== Iberin ==

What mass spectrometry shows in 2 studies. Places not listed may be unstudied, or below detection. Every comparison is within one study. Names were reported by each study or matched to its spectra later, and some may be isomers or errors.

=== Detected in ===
• cabbage head (Brassica oleracea)  1 study
• bulb middle part (Brassica oleracea)  1 study
• bulb peel (Brassica oleracea)  1 study
• leaf midvein (Brassica oleracea)  1 study
• leaf stalk (Brassica oleracea)  1 study
• stem (Brassica oleracea)  1 study

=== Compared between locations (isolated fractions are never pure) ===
• kohlrabi (Brassica oleracea var. gongylodes) plants grown in a phytochamber; bulb middle part vs bulb core: 170-fold higher (n=10)
• kohlrabi (Brassica oleracea var. gongylodes) plants grown in a phytochamber; bulb peel vs bulb core: 740-fold higher (n=10)
• kohlrabi (Brassica oleracea var. gongylodes) plants grown in a phytochamber; root vs stem: 4.7-fold lower (n=10)